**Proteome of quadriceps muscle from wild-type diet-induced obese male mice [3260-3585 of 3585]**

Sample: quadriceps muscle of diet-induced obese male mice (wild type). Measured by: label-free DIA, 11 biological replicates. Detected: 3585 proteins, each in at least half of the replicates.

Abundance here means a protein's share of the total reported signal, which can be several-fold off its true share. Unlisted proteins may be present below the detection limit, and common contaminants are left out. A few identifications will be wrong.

3260. Tecpr1 – Tectonin beta-propeller repeat-containing protein 1	2.7 ppm, found in 6 of 11
3261. Sdf2l1 – Stromal cell-derived factor 2-like protein 1	2.7 ppm, found in 7 of 11
3262. Srsf5 – Serine/arginine-rich splicing factor 5	2.7 ppm, found in 8 of 11
3263. Sec24b – Sec24-related gene family, member B (S. cerevisiae)	2.7 ppm, found in 7 of 11
3264. Rab11fip5 – Isoform of Q8R361, Rab11 family-interacting protein 5	2.7 ppm, found in 7 of 11
3265. Arhgef17 – Rho guanine nucleotide exchange factor 17	2.7 ppm, found in 8 of 11
3266. S100a9 – Protein S100-A9	2.6 ppm, found in 6 of 11
3267. Urgcp – Up-regulator of cell proliferation	2.6 ppm, found in 7 of 11
3268. Enpp1 – Ectonucleotide pyrophosphatase/phosphodiesterase family member 1	2.6 ppm, found in 9 of 11
3269. Ppih – Peptidyl-prolyl cis-trans isomerase H	2.6 ppm, found in 6 of 11
3270. Ppfia1 – Ppfia1 protein	2.6 ppm, found in 8 of 11
3271. Angel2 – Protein angel homolog 2	2.6 ppm, found in 7 of 11
3272. Pecam1 – Platelet endothelial cell adhesion molecule	2.6 ppm, found in 7 of 11
3273. Mtmr9 – Myotubularin-related protein 9	2.6 ppm, found in 7 of 11
3274. Ap1g1 – AP-1 complex subunit gamma-1	2.6 ppm, found in 7 of 11
3275. Pde12 – 2',5'-phosphodiesterase 12	2.6 ppm
3276. Gsk3a – Glycogen synthase kinase-3 alpha	2.6 ppm, found in 6 of 11
3277. Ddx46 – Probable ATP-dependent RNA helicase DDX46	2.6 ppm, found in 6 of 11
3278. Scd2 – Stearoyl-CoA desaturase 2	2.6 ppm, found in 8 of 11
3279. Pfdn2 – Prefoldin subunit 2	2.6 ppm, found in 6 of 11
3280. Sel1l – Protein sel-1 homolog 1	2.6 ppm, found in 6 of 11
3281. Klkb1 – Plasma kallikrein	2.6 ppm, found in 6 of 11
3282. F13b – Coagulation factor XIII B chain	2.6 ppm, found in 6 of 11
3283. Ufl1 – E3 UFM1-protein ligase 1	2.6 ppm, found in 6 of 11
3284. Ciao3 – Cytosolic iron-sulfur assembly component 3	2.6 ppm, found in 6 of 11
3285. Ssrp1 – FACT complex subunit SSRP1	2.6 ppm, found in 7 of 11
3286. Umps – Uridine 5'-monophosphate synthase	2.6 ppm, found in 7 of 11
3287. Cutc – Copper homeostasis protein cutC homolog	2.6 ppm, found in 8 of 11
3288. Sars2 – Serine--tRNA ligase, mitochondrial	2.6 ppm, found in 6 of 11
3289. Ces2e – Pyrethroid hydrolase Ces2e	2.6 ppm, found in 6 of 11
3290. Raph1 – Ras association (RalGDS/AF-6) and pleckstrin homology domains 1	2.6 ppm, found in 7 of 11
3291. Trip4 – Activating signal cointegrator 1	2.5 ppm, found in 7 of 11
3292. Snrpc – U1 small nuclear ribonucleoprotein C	2.5 ppm, found in 8 of 11
3293. Ggps1 – Geranylgeranyl pyrophosphate synthase	2.5 ppm, found in 7 of 11
3294. Eogt – EGF domain-specific O-linked N-acetylglucosamine transferase	2.5 ppm, found in 7 of 11
3295. Npc1 – NPC intracellular cholesterol transporter 1	2.5 ppm, found in 6 of 11
3296. Fkbp7 – Peptidyl-prolyl cis-trans isomerase FKBP7	2.5 ppm, found in 8 of 11
3297. Necap2 – Adaptin ear-binding coat-associated protein 2	2.5 ppm, found in 6 of 11
3298. Dpp7 – Dipeptidyl peptidase 2	2.5 ppm, found in 6 of 11
3299. Gnb4 – Guanine nucleotide-binding protein subunit beta-4	2.5 ppm, found in 6 of 11
3300. Ric8a – Chaperone Ric-8A	2.5 ppm, found in 6 of 11
3301. Alg12 – Dol-P-Man:Man(7)GlcNAc(2)-PP-Dol alpha-1,6-mannosyltransferase	2.5 ppm, found in 6 of 11
3302. Wdr13 – WD repeat-containing protein 13	2.5 ppm, found in 8 of 11
3303. Fam120c – Constitutive coactivator of PPAR-gamma-like protein 2	2.5 ppm, found in 7 of 11
3304. Irs1 – Insulin receptor substrate 1	2.5 ppm, found in 6 of 11
3305. Grcc10 – Protein C10	2.5 ppm, found in 7 of 11
3306. Ipo13 – Importin-13	2.5 ppm, found in 7 of 11
3307. Strn – Striatin	2.5 ppm, found in 6 of 11
3308. Amacr – Alpha-methylacyl-CoA racemase	2.5 ppm, found in 6 of 11
3309. Dmxl1 – DmX-like protein 1	2.5 ppm, found in 6 of 11
3310. Eif4ebp2 – Eukaryotic translation initiation factor 4E-binding protein 2	2.5 ppm, found in 6 of 11
3311. Thbs1 – Thrombospondin-1	2.5 ppm, found in 7 of 11
3312. Bag5 – BAG family molecular chaperone regulator 5	2.5 ppm, found in 6 of 11
3313. Tnfaip8 – Tumor necrosis factor alpha-induced protein 8	2.4 ppm, found in 6 of 11
3314. Aacs – Acetoacetyl-CoA synthetase	2.4 ppm, found in 6 of 11
3315. Snw1 – SNW domain-containing protein 1	2.4 ppm, found in 7 of 11
3316. Slk – STE20-like serine/threonine-protein kinase	2.4 ppm, found in 8 of 11
3317. Ppp2r2d – Serine/threonine-protein phosphatase 2A 55 kDa regulatory subunit B delta isoform	2.4 ppm, found in 7 of 11
3318. Camsap1 – Calmodulin-regulated spectrin-associated protein 1	2.4 ppm, found in 6 of 11
3319. Agt – Angiotensinogen	2.4 ppm, found in 8 of 11
3320. Pak1ip1 – p21-activated protein kinase-interacting protein 1	2.4 ppm, found in 6 of 11
3321. Lpl – Lipoprotein lipase	2.4 ppm, found in 6 of 11
3322. Osbpl8 – Oxysterol-binding protein-related protein 8	2.4 ppm, found in 8 of 11
3323. Trim26 – Tripartite motif-containing protein 26	2.4 ppm, found in 8 of 11
3324. Cbx1 – Chromobox protein homolog 1	2.4 ppm, found in 7 of 11
3325. Idi1 – Isopentenyl-diphosphate Delta-isomerase 1	2.4 ppm, found in 10 of 11
3326. Ptgis – Prostacyclin synthase	2.4 ppm, found in 8 of 11
3327. Pcna – Proliferating cell nuclear antigen	2.4 ppm, found in 6 of 11
3328. Dyrk1a – Isoform of Q61214, Dual-specificity kinase	2.3 ppm, found in 6 of 11
3329. Dennd4c – DENN domain-containing protein 4C	2.3 ppm, found in 6 of 11
3330. Smarcd3 – SWI/SNF-related matrix-associated actin-dependent regulator of chromatin subfamily D member 3	2.3 ppm, found in 6 of 11
3331. Slc8a3 – Sodium/calcium exchanger 3	2.3 ppm, found in 8 of 11
3332. Smap1 – Stromal membrane-associated protein 1	2.3 ppm, found in 7 of 11
3333. Sec24c – Sec24-related gene family, member C (S. cerevisiae)	2.3 ppm, found in 6 of 11
3334. Golgb1 – Golgi autoantigen, golgin subfamily b, macrogolgin 1	2.3 ppm, found in 10 of 11
3335. Arhgef2 – Rho guanine nucleotide exchange factor 2	2.3 ppm, found in 6 of 11
3336. Slc35e1 – Solute carrier family 35 member E1	2.3 ppm, found in 6 of 11
3337. Rptor – Regulatory-associated protein of mTOR	2.3 ppm, found in 7 of 11
3338. Srpk1 – SRSF protein kinase 1	2.3 ppm, found in 8 of 11
3339. Scfd2 – Sec1 family domain-containing protein 2	2.3 ppm, found in 6 of 11
3340. Plcg1 – 1-phosphatidylinositol 4,5-bisphosphate phosphodiesterase gamma-1	2.2 ppm, found in 9 of 11
3341. Nemf – Ribosome quality control complex subunit NEMF	2.2 ppm, found in 8 of 11
3342. Zc3hc1 – Zinc finger C3HC-type protein 1	2.2 ppm, found in 8 of 11
3343. Pnn – Pinin	2.2 ppm, found in 6 of 11
3344. Gmppa – Mannose-1-phosphate guanylyltransferase regulatory subunit alpha	2.2 ppm, found in 6 of 11
3345. Miga2 – Mitoguardin 2	2.2 ppm, found in 6 of 11
3346. Tmem254 – Transmembrane protein 254	2.2 ppm, found in 6 of 11
3347. Nedd4l – E3 ubiquitin-protein ligase NEDD4-like	2.2 ppm, found in 7 of 11
3348. Ces2g – Carboxylic ester hydrolase	2.2 ppm, found in 7 of 11
3349. Frg1 – Protein FRG1	2.2 ppm, found in 6 of 11
3350. Rps6ka5 – Ribosomal protein S6 kinase alpha-5	2.2 ppm, found in 7 of 11
3351. Vps53 – Vacuolar protein sorting-associated protein 53 homolog	2.2 ppm, found in 7 of 11
3352. Dnajb6 – DnaJ homolog subfamily B member 6	2.2 ppm, found in 6 of 11
3353. Cfp – Properdin	2.2 ppm, found in 7 of 11
3354. Lmtk2 – Serine/threonine-protein kinase LMTK2	2.2 ppm, found in 6 of 11
3355. Plbd1 – Phospholipase B-like 1	2.2 ppm, found in 6 of 11
3356. S1pr1 – Sphingosine 1-phosphate receptor 1	2.2 ppm, found in 6 of 11
3357. Skic2 – Superkiller complex protein 2	2.2 ppm, found in 6 of 11
3358. Cobll1 – Cordon-bleu protein-like 1	2.1 ppm, found in 7 of 11
3359. Rnf113a2 – Ring finger protein 113A2	2.1 ppm, found in 6 of 11
3360. Gigyf1 – GRB10-interacting GYF protein 1	2.1 ppm, found in 6 of 11
3361. Trmt2a – tRNA (uracil-5-)-methyltransferase homolog A	2.1 ppm, found in 6 of 11
3362. Capn7 – Calpain-7	2.1 ppm, found in 6 of 11
3363. Cdc42bpa – Serine/threonine-protein kinase MRCK alpha	2.1 ppm, found in 8 of 11
3364. Arsa – Arylsulfatase A	2.1 ppm, found in 6 of 11
3365. Erc1 – ELKS/Rab6-interacting/CAST family member 1	2.1 ppm, found in 8 of 11
3366. Cr1l – Complement component receptor 1-like protein	2.1 ppm, found in 8 of 11
3367. Ubac2 – Ubiquitin-associated domain-containing protein 2	2.1 ppm, found in 6 of 11
3368. Nucb2 – Nucleobindin-2	2.1 ppm, found in 7 of 11
3369. Nudt7 – Peroxisomal coenzyme A diphosphatase NUDT7	2.1 ppm, found in 6 of 11
3370. Pycr3 – Pyrroline-5-carboxylate reductase 3	2.1 ppm, found in 7 of 11
3371. Gpld1 – Isoform of O70362, Glycosyl-phosphatidylinositol-specific phospholipase D	2.1 ppm, found in 6 of 11
3372. Rrp1 – Ribosomal RNA processing protein 1 homolog A	2.1 ppm, found in 8 of 11
3373. Ncbp1 – Nuclear cap-binding protein subunit 1	2 ppm, found in 7 of 11
3374. Rae1 – mRNA export factor	2 ppm, found in 6 of 11
3375. Man1a1 – Mannosyl-oligosaccharide 1,2-alpha-mannosidase IA	2 ppm, found in 6 of 11
3376. Zer1 – Protein zer-1 homolog	2 ppm, found in 7 of 11
3377. Mrpl38 – Large ribosomal subunit protein mL38	2 ppm, found in 6 of 11
3378. Cdk5rap3 – CDK5 regulatory subunit-associated protein 3	2 ppm, found in 10 of 11
3379. Ubap2l – Ubiquitin-associated protein 2-like	2 ppm, found in 7 of 11
3380. Ctsc – Dipeptidyl peptidase 1	2 ppm, found in 6 of 11
3381. Nup210 – Nuclear pore membrane glycoprotein 210	2 ppm, found in 8 of 11
3382. Fcsk – L-fucose kinase	2 ppm, found in 6 of 11
3383. Actr3b – Actin-related protein 3B	2 ppm, found in 6 of 11
3384. Rab9a – Ras-related protein Rab-9A	2 ppm, found in 6 of 11
3385. Ccdc97 – Coiled-coil domain-containing protein 97	2 ppm, found in 9 of 11
3386. Pten – Phosphatidylinositol 3,4,5-trisphosphate 3-phosphatase and dual-specificity protein phosphatase PTEN	2 ppm, found in 8 of 11
3387. Ralgapa1 – Isoform of Q6GYP7, Rap-GAP domain-containing protein	2 ppm, found in 6 of 11
3388. Abcb6 – ATP-binding cassette sub-family B member 6	2 ppm, found in 6 of 11
3389. Tsc2 – Isoform of Q61037, Rap-GAP domain-containing protein	1.9 ppm, found in 7 of 11
3390. Islr – Immunoglobulin superfamily containing leucine-rich repeat protein	1.9 ppm, found in 6 of 11
3391. Mogs – Mannosyl-oligosaccharide glucosidase	1.9 ppm, found in 7 of 11
3392. Cpeb3 – Cytoplasmic polyadenylation element-binding protein 3	1.9 ppm, found in 6 of 11
3393. Exoc1 – Exocyst complex component 1	1.9 ppm, found in 6 of 11
3394. Atg5 – Autophagy protein 5	1.9 ppm, found in 7 of 11
3395. Pdcd11 – Protein RRP5 homolog	1.9 ppm, found in 7 of 11
3396. Heatr5a – HEAT repeat-containing protein 5A	1.9 ppm, found in 6 of 11
3397. Fkbp8 – Peptidyl-prolyl cis-trans isomerase FKBP8	1.9 ppm, found in 6 of 11
3398. Riok3 – Serine/threonine-protein kinase RIO3	1.9 ppm, found in 6 of 11
3399. Htt – Huntingtin	1.9 ppm, found in 6 of 11
3400. Lipe – Hormone-sensitive lipase	1.9 ppm, found in 6 of 11
3401. Thoc3 – THO complex subunit 3	1.9 ppm, found in 6 of 11
3402. Rap2c – Ras-related protein Rap-2c	1.9 ppm, found in 6 of 11
3403. Dock9 – Dedicator of cytokinesis protein 9	1.9 ppm, found in 7 of 11
3404. Rsc1a1 – Regulatory solute carrier protein family 1 member 1	1.8 ppm, found in 6 of 11
3405. Smyd1 – Histone-lysine N-methyltransferase Smyd1	1.8 ppm
3406. C2cd2l – Phospholipid transfer protein C2CD2L	1.8 ppm, found in 6 of 11
3407. Wwp2 – NEDD4-like E3 ubiquitin-protein ligase WWP2	1.8 ppm, found in 6 of 11
3408. Triobp – TRIO and F-actin-binding protein	1.8 ppm, found in 6 of 11
3409. Snrpd1 – Small nuclear ribonucleoprotein Sm D1	1.8 ppm, found in 6 of 11
3410. Creld2 – Protein disulfide isomerase Creld2	1.8 ppm, found in 7 of 11
3411. Ralbp1 – RalA-binding protein 1	1.8 ppm, found in 6 of 11
3412. Nudt12 – NAD-capped RNA hydrolase NUDT12	1.8 ppm, found in 6 of 11
3413. Zyx – Zyxin	1.8 ppm, found in 7 of 11
3414. Arhgef11 – Isoform of Q68FM7, Rho guanine nucleotide exchange factor (GEF) 11	1.8 ppm, found in 6 of 11
3415. Noc2l – Isoform of Q9WV70, Nucleolar complex protein 2 homolog	1.8 ppm, found in 6 of 11
3416. Ppp1r21 – Protein phosphatase 1 regulatory subunit 21	1.8 ppm, found in 6 of 11
3417. Rusf1 – Isoform of Q91W34, RUS family member 1	1.7 ppm, found in 7 of 11
3418. Phactr4 – Phosphatase and actin regulator 4	1.7 ppm, found in 6 of 11
3419. D3Ertd751e – UPF0462 protein C4orf33 homolog	1.7 ppm, found in 6 of 11
3420. Sync – Syncoilin	1.7 ppm, found in 6 of 11
3421. Nop58 – Nucleolar protein 58	1.7 ppm, found in 6 of 11
3422. Naa38 – N-alpha-acetyltransferase 38, NatC auxiliary subunit	1.7 ppm, found in 7 of 11
3423. Znrf2 – E3 ubiquitin-protein ligase ZNRF2	1.7 ppm, found in 6 of 11
3424. Arpc5 – Actin-related protein 2/3 complex subunit 5	1.7 ppm, found in 6 of 11
3425. Tcof1 – Treacle protein	1.7 ppm, found in 6 of 11
3426. Dtymk – Thymidylate kinase	1.7 ppm, found in 7 of 11
3427. Fntb – Isoform of Q8K2I1, Protein farnesyltransferase subunit beta	1.7 ppm, found in 6 of 11
3428. Cyp4f13 – Cytochrome P450 CYP4F13	1.7 ppm, found in 6 of 11
3429. Mms19 – MMS19 nucleotide excision repair protein homolog	1.7 ppm, found in 6 of 11
3430. Fars2 – Phenylalanine--tRNA ligase, mitochondrial	1.7 ppm, found in 6 of 11
3431. Agtpbp1 – Cytosolic carboxypeptidase 1	1.7 ppm, found in 6 of 11
3432. Mttp – Microsomal triglyceride transfer protein large subunit	1.7 ppm, found in 7 of 11
3433. Slc4a4 – Isoform of O88343, Anion exchange protein	1.7 ppm, found in 6 of 11
3434. Plxnb2 – Plexin-B2	1.7 ppm, found in 7 of 11
3435. Rdh13 – Retinol dehydrogenase 13	1.7 ppm, found in 7 of 11
3436. Ptbp2 – Polypyrimidine tract-binding protein 2	1.7 ppm, found in 6 of 11
3437. Emc7 – Endoplasmic reticulum membrane protein complex subunit 7	1.7 ppm, found in 7 of 11
3438. Bfar – Bifunctional apoptosis regulator	1.7 ppm, found in 6 of 11
3439. Ddx20 – Probable ATP-dependent RNA helicase DDX20	1.7 ppm, found in 6 of 11
3440. Heatr1 – HEAT repeat-containing protein 1	1.7 ppm, found in 7 of 11
3441. Atg16l1 – Autophagy-related protein 16-1	1.6 ppm, found in 6 of 11
3442. Ezr – Ezrin	1.6 ppm, found in 6 of 11
3443. Bcas3 – BCAS3 microtubule associated cell migration factor	1.6 ppm, found in 6 of 11
3444. Ahctf1 – Protein ELYS	1.6 ppm, found in 7 of 11
3445. Zzef1 – Isoform of Q5SSH7, Zinc finger ZZ-type and EF-hand domain-containing protein 1	1.6 ppm, found in 6 of 11
3446. Aldh9a1 – 4-trimethylaminobutyraldehyde dehydrogenase	1.6 ppm, found in 7 of 11
3447. Nt5m – 5'(3')-deoxyribonucleotidase, mitochondrial	1.6 ppm, found in 6 of 11
3448. Rxra – Retinoic acid receptor RXR-alpha	1.6 ppm, found in 6 of 11
3449. Gopc – Golgi-associated PDZ and coiled-coil motif-containing protein	1.6 ppm, found in 7 of 11
3450. Ascc3 – Activating signal cointegrator 1 complex subunit 3	1.6 ppm, found in 8 of 11
3451. Cyp2u1 – Cytochrome P450 2U1	1.6 ppm, found in 6 of 11
3452. Prcc – Papillary Renal Cell carcinoma (Translocation-associated)	1.6 ppm, found in 6 of 11
3453. Tmem214 – Transmembrane protein 214	1.6 ppm, found in 7 of 11
3454. Ddx18 – ATP-dependent RNA helicase DDX18	1.6 ppm, found in 6 of 11
3455. Mrpl30 – Large ribosomal subunit protein uL30m	1.6 ppm, found in 6 of 11
3456. Pdia5 – Protein disulfide-isomerase A5	1.6 ppm, found in 7 of 11
3457. Gripap1 – GRIP1-associated protein 1	1.6 ppm, found in 6 of 11
3458. Srr – Serine racemase	1.5 ppm, found in 7 of 11
3459. Hacd2 – Very-long-chain (3R)-3-hydroxyacyl-CoA dehydratase 2	1.5 ppm, found in 7 of 11
3460. Mlst8 – Target of rapamycin complex subunit LST8	1.5 ppm, found in 6 of 11
3461. Rabep1 – Rab GTPase-binding effector protein 1	1.5 ppm, found in 7 of 11
3462. Rarres2 – Retinoic acid receptor responder protein 2	1.5 ppm, found in 6 of 11
3463. Naa16 – N-alpha-acetyltransferase 16, NatA auxiliary subunit	1.5 ppm, found in 7 of 11
3464. Cadm3 – Cell adhesion molecule 3	1.5 ppm, found in 6 of 11
3465. Use1 – Vesicle transport protein USE1	1.5 ppm, found in 6 of 11
3466. Gltp – Glycolipid transfer protein	1.5 ppm, found in 6 of 11
3467. Oard1 – ADP-ribose glycohydrolase OARD1	1.5 ppm, found in 6 of 11
3468. Gnpda1 – Glucosamine-6-phosphate deaminase 1	1.5 ppm, found in 7 of 11
3469. Zc3hav1 – Isoform of Q3UPF5, Zinc finger CCCH-type antiviral protein 1	1.5 ppm, found in 7 of 11
3470. Elp4 – Elongator complex protein 4	1.5 ppm, found in 7 of 11
3471. Aamp – WD_REPEATS_REGION domain-containing protein	1.5 ppm, found in 7 of 11
3472. Dynlt3 – Dynein light chain Tctex-type 3	1.5 ppm, found in 6 of 11
3473. Apob – Apolipoprotein B-100	1.5 ppm, found in 7 of 11
3474. Osbpl10 – Oxysterol-binding protein-related protein 10	1.4 ppm, found in 6 of 11
3475. Agps – Alkyldihydroxyacetonephosphate synthase, peroxisomal	1.4 ppm, found in 6 of 11
3476. Slc25a16 – Solute carrier family 25 member 16	1.4 ppm, found in 6 of 11
3477. Ptpn23 – Tyrosine-protein phosphatase non-receptor type 23	1.4 ppm, found in 8 of 11
3478. Fbln2 – Fibulin-2	1.4 ppm, found in 6 of 11
3479. Hnrnpa0 – Heterogeneous nuclear ribonucleoprotein A0	1.4 ppm, found in 6 of 11
3480. Eif2s3y – Eukaryotic translation initiation factor 2 subunit 3, Y-linked	1.4 ppm, found in 6 of 11
3481. Slc8a1 – Isoform of P70414, Na(+)/Ca(2+)-exchange protein 1	1.4 ppm, found in 6 of 11
3482. Rufy1 – RUN and FYVE domain-containing protein 1	1.4 ppm, found in 7 of 11
3483. Tcf25 – Ribosome quality control complex subunit TCF25	1.4 ppm, found in 6 of 11
3484. Prdx4 – Peroxiredoxin-4	1.4 ppm, found in 6 of 11
3485. U2surp – U2 snRNP-associated SURP motif-containing protein	1.4 ppm, found in 7 of 11
3486. Sgpp1 – Sphingosine-1-phosphate phosphatase 1	1.4 ppm, found in 6 of 11
3487. Ankle2 – Ankyrin repeat and LEM domain-containing protein 2	1.3 ppm, found in 6 of 11
3488. Rnf10 – E3 ubiquitin-protein ligase RNF10	1.3 ppm, found in 7 of 11
3489. Ap4m1 – AP-4 complex subunit mu-1	1.3 ppm, found in 6 of 11
3490. Dnm2 – Dynamin-2	1.3 ppm, found in 6 of 11
3491. Arvcf – Splicing regulator ARVCF	1.3 ppm, found in 7 of 11
3492. Fn3krp – Ketosamine-3-kinase	1.3 ppm, found in 6 of 11
3493. Gga2 – ADP-ribosylation factor-binding protein GGA2	1.3 ppm, found in 6 of 11
3494. Clip2 – CAP-Gly domain-containing linker protein 2	1.3 ppm, found in 6 of 11
3495. Rtf2 – Replication termination factor 2	1.3 ppm, found in 6 of 11
3496. Atg10 – Ubiquitin-like-conjugating enzyme ATG10	1.3 ppm, found in 6 of 11
3497. Sart3 – Spliceosome associated factor 3, U4/U6 recycling protein	1.3 ppm, found in 6 of 11
3498. Csad – Cysteine sulfinic acid decarboxylase	1.3 ppm, found in 6 of 11
3499. Lrrfip2 – Isoform of Q91WK0, Leucine-rich repeat flightless-interacting protein 2	1.3 ppm, found in 7 of 11
3500. Kifap3 – Kinesin-associated protein 3	1.3 ppm, found in 6 of 11
3501. Fubp3 – Isoform of Q3TIX6, Far upstream element (FUSE)-binding protein 3	1.3 ppm, found in 6 of 11
3502. Elp3 – Elongator complex protein 3	1.3 ppm, found in 6 of 11
3503. MGI:2140466 – Uncharacterized protein C1orf50 homolog	1.3 ppm, found in 6 of 11
3504. Tor3a – Torsin-3A	1.2 ppm, found in 6 of 11
3505. Mios – GATOR2 complex protein MIOS	1.2 ppm, found in 6 of 11
3506. Snx24 – Sorting nexin-24	1.2 ppm, found in 6 of 11
3507. Lig3 – Isoform of P97386, DNA ligase	1.2 ppm, found in 7 of 11
3508. Ints5 – Integrator complex subunit 5	1.2 ppm, found in 6 of 11
3509. Wdtc1 – WD and tetratricopeptide repeats protein 1	1.2 ppm, found in 8 of 11
3510. Serpina6 – Corticosteroid-binding globulin	1.2 ppm, found in 8 of 11
3511. Cryzl1 – Quinone oxidoreductase-like protein 1	1.2 ppm, found in 6 of 11
3512. Arpin – Arpin	1.2 ppm, found in 6 of 11
3513. Rps6ka2 – Ribosomal protein S6 kinase alpha-2	1.2 ppm, found in 6 of 11
3514. Commd2 – COMM domain-containing protein 2	1.2 ppm, found in 8 of 11
3515. Hsd17b12 – Very-long-chain 3-oxoacyl-CoA reductase	1.2 ppm, found in 6 of 11
3516. Pet117 – Protein PET117 homolog, mitochondrial	1.1 ppm, found in 7 of 11
3517. Calb2 – Calretinin	1.1 ppm, found in 8 of 11
3518. Pipox – Peroxisomal sarcosine oxidase	1.1 ppm, found in 6 of 11
3519. Rad21 – Double-strand-break repair protein rad21 homolog	1.1 ppm, found in 6 of 11
3520. Kdm1a – Lysine-specific histone demethylase 1A	1.1 ppm, found in 6 of 11
3521. Dennd10 – DENN domain-containing protein 10	1.1 ppm, found in 6 of 11
3522. Dhx29 – ATP-dependent RNA helicase DHX29	1.1 ppm, found in 8 of 11
3523. Ndc1 – Nucleoporin NDC1	1.1 ppm, found in 6 of 11
3524. Pkp4 – Plakophilin-4	1.1 ppm, found in 7 of 11
3525. Slc30a1 – Proton-coupled zinc antiporter SLC30A1	1.1 ppm, found in 6 of 11
3526. Sec61a1 – Protein transport protein Sec61 subunit alpha isoform 1	1.1 ppm, found in 9 of 11
3527. Cyp2d10 – Cytochrome P450 2D10	1 ppm, found in 6 of 11
3528. Nol6 – Nucleolar protein 6	1 ppm, found in 6 of 11
3529. Ndrg3 – Protein NDRG3	1 ppm, found in 7 of 11
3530. Chd2 – Chromodomain-helicase-DNA-binding protein 2	1 ppm, found in 6 of 11
3531. Ipo9 – Isoform of Q91YE6, Importin N-terminal domain-containing protein	1 ppm, found in 7 of 11
3532. Znfx1 – NFX1-type zinc finger-containing protein 1	1 ppm, found in 6 of 11
3533. Nfx1 – Transcriptional repressor NF-X1	0.99 ppm, found in 7 of 11
3534. Parp10 – Protein mono-ADP-ribosyltransferase PARP10	0.98 ppm, found in 6 of 11
3535. Ttpa – Alpha-tocopherol transfer protein	0.97 ppm, found in 6 of 11
3536. Rasa3 – Ras GTPase-activating protein 3	0.97 ppm, found in 6 of 11
3537. Gstt2 – Glutathione S-transferase theta-2	0.96 ppm, found in 6 of 11
3538. Thoc6 – THO complex subunit 6 homolog	0.92 ppm, found in 6 of 11
3539. Hip1r – Huntingtin-interacting protein 1-related protein	0.9 ppm, found in 6 of 11
3540. Exoc8 – Exocyst complex component 8	0.9 ppm, found in 8 of 11
3541. Hprt1 – Hypoxanthine-guanine phosphoribosyltransferase	0.9 ppm, found in 8 of 11
3542. Acot8 – Acyl-coenzyme A thioesterase 8	0.89 ppm, found in 6 of 11
3543. Castor2 – Cytosolic arginine sensor for mTORC1 subunit 2	0.88 ppm, found in 6 of 11
3544. Flot1 – Flotillin-1	0.87 ppm, found in 6 of 11
3545. Mgam – Maltase-glucoamylase	0.87 ppm, found in 6 of 11
3546. Hdac2 – Histone deacetylase 2	0.85 ppm, found in 6 of 11
3547. Csnk2a2 – Casein kinase II subunit alpha'	0.85 ppm, found in 6 of 11
3548. Mcfd2 – Multiple coagulation factor deficiency protein 2 homolog	0.83 ppm, found in 6 of 11
3549. Ado – 2-aminoethanethiol dioxygenase	0.83 ppm, found in 6 of 11
3550. Hal – Histidine ammonia-lyase	0.82 ppm, found in 6 of 11
3551. Nanp – N-acylneuraminate-9-phosphatase	0.82 ppm, found in 6 of 11
3552. Agfg2 – Arf-GAP domain and FG repeat-containing protein 2	0.81 ppm, found in 6 of 11
3553. Cyp4a14 – Cytochrome P450 4A14	0.81 ppm, found in 8 of 11
3554. Hnrnph2 – Heterogeneous nuclear ribonucleoprotein H2	0.79 ppm, found in 6 of 11
3555. Pex5 – Peroxisomal targeting signal 1 receptor	0.79 ppm, found in 6 of 11
3556. Adprs – ADP-ribosylhydrolase ARH3	0.77 ppm, found in 6 of 11
3557. Ncor2 – Nuclear receptor corepressor 2	0.77 ppm, found in 6 of 11
3558. Mme – Neprilysin	0.75 ppm, found in 6 of 11
3559. Med23 – Mediator of RNA polymerase II transcription subunit 23	0.74 ppm, found in 7 of 11
3560. Supt16h – FACT complex subunit SPT16	0.73 ppm, found in 6 of 11
3561. Arhgap5 – Rho GTPase-activating protein 5	0.73 ppm, found in 7 of 11
3562. Fbxl15 – F-box/LRR-repeat protein 15	0.73 ppm, found in 6 of 11
3563. Rab5c – Ras-related protein Rab-5C	0.71 ppm, found in 6 of 11
3564. Gulo – L-gulonolactone oxidase	0.7 ppm, found in 6 of 11
3565. Snrnp40 – U5 small nuclear ribonucleoprotein 40 kDa protein	0.68 ppm, found in 6 of 11
3566. Gk – Glycerol kinase	0.67 ppm, found in 6 of 11
3567. Rufy3 – Protein RUFY3	0.66 ppm, found in 6 of 11
3568. Rpa2 – Replication protein A 32 kDa subunit	0.65 ppm, found in 6 of 11
3569. Oga – Protein O-GlcNAcase	0.57 ppm, found in 6 of 11
3570. C5 – Complement C5	0.57 ppm, found in 6 of 11
3571. Itpr1 – Inositol 1,4,5-trisphosphate-gated calcium channel ITPR1	0.54 ppm, found in 7 of 11
3572. Poglut3 – Protein O-glucosyltransferase 3	0.52 ppm, found in 8 of 11
3573. Chmp6 – Charged multivesicular body protein 6	0.52 ppm, found in 6 of 11
3574. Adissp – Adipose-secreted signaling protein	0.51 ppm, found in 7 of 11
3575. Ugt2b5 – Isoform of P17717, UDP-glucuronosyltransferase	0.5 ppm, found in 6 of 11
3576. Kif13b – Kinesin family member 13B	0.5 ppm, found in 6 of 11
3577. Scaf4 – SR-related and CTD-associated factor 4	0.49 ppm, found in 6 of 11
3578. Lss – Lanosterol synthase	0.45 ppm, found in 6 of 11
3579. Abcb1a – ATP-dependent translocase ABCB1	0.43 ppm, found in 6 of 11
3580. Tom1l1 – TOM1-like protein 1	0.41 ppm, found in 6 of 11
3581. Sfxn1 – Sideroflexin-1	0.39 ppm, found in 6 of 11
3582. Gpat4 – Glycerol-3-phosphate acyltransferase 4	0.34 ppm, found in 6 of 11
3583. Golph3 – Golgi phosphoprotein 3	0.34 ppm, found in 6 of 11
3584. Usp45 – Ubiquitin carboxyl-terminal hydrolase 45	0.31 ppm, found in 6 of 11
3585. Ggh – Gamma-glutamyl hydrolase	0.089 ppm, found in 6 of 11